# IQ domain-containing protein E (IQCE), Homo sapiens

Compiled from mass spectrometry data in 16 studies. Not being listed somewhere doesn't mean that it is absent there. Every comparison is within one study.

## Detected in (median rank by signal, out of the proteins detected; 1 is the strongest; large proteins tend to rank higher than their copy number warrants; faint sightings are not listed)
* bronchoalveolar lavage fluid — #2400 of 4600 (1 study)
* iPSC-derived macrophages — #2700 of 5300 (1 study)
* SK-MEL-28 cells — #7400 of 11000 (1 study)
* HEK293 cells — #7500 of 11000 (1 study)

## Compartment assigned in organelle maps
* nucleus (UniProt gives cell projection and cilium membrane) — NCI-H1975 cells, NCI-H727 cells
* mitochondrion — SGBS adipocytes

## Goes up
* human Calu-3 lung adenocarcinoma cells; alpha variant SARS-CoV-2 (7 days) vs not infected: 1.4× (n=3)
* human PaTu-8902 pancreatic cancer cells; 500 nM brequinar (7 days) vs DMSO: 1.4× (n=3)
* human SH-SY5Y neuroblastoma cells; differentiation for 10 days vs undifferentiated, wild type: 1.7× (n=3)

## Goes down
* human MDA-MB-231 breast cancer cells; WEHI-092 (6 h) vs DMSO: 1.7× (n=5)

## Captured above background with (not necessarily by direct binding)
* His6-tagged bait pull-downs on m-IMAC columns from human MCF-7 cell lysate; His6-Max pull-down vs His6-GFP control pull-down: 4.1× (n=3, technical repeats)

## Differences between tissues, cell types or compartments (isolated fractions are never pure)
* laser-microdissected epithelial cells from human fallopian tube lesions and high-grade serous carcinoma; FOXJ1-positive vs FOXJ1-negative epithelium: 2.2× higher (n=25)

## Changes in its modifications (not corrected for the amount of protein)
* S130 phosphorylation (Q6IPM2): human cardiac myocytes (HCM) in culture; 10% serum (10 min) vs untreated: 1.7× higher (n=4)
* S130 phosphorylation (Q6IPM2): human HaCaT cells; 10% serum (10 min) vs untreated: 2.1× higher (n=4)
* S130 phosphorylation (Q6IPM2): human OVCAR5 ovarian cancer cells; cisplatin for 24 h vs untreated, V5 control cells: quantified only in V5 cisplatin 24h (n=4)
* S300 phosphorylation (Q6IPM2): human MIA PaCa-2 cells; 10% serum (10 min) vs untreated: 14× higher (n=4)
* S322 phosphorylation (Q6IPM2): human HCT116 cells; Salmonella infection (2 h) vs uninfected: 2× lower (n=3)
* S42 phosphorylation (Q6IPM2): human PANC-1 pancreatic carcinoma cells; vvDD-IL2 vaccinia virus infection vs mock: 1.4× lower (n=4)
* S582 phosphorylation (Q6IPM2): human ML-1 cells; 10% serum (10 min) vs untreated: 2.1× lower (n=4)
* S583 phosphorylation (Q6IPM2): human BT-474 cells; 10% serum (10 min) vs untreated: 71× lower (n=4)
* S583 phosphorylation (Q6IPM2): human cardiac myocytes (HCM) in culture; 10% serum (10 min) vs untreated: 27× lower (n=4)
* S583 phosphorylation (Q6IPM2): human HaCaT cells; 10% serum (10 min) vs untreated: 3.7× lower (n=4)
* S590 phosphorylation (Q6IPM2): human DLD-1 cells; 10% serum (10 min) vs untreated: 25× lower (n=4)
* S590 phosphorylation (Q6IPM2): human OVCAR5 ovarian cancer cells; cisplatin for 24 h vs untreated, V5 control cells: 1.9× lower (n=4)
* T321 phosphorylation (Q6IPM2): human DLD-1 cells; 10% serum (10 min) vs untreated: 3× higher (n=4)
* T321 phosphorylation (Q6IPM2): human pluripotent stem cells differentiating into cerebral organoids; 8 days vs 0 min of differentiation: 1.5× higher (n=4)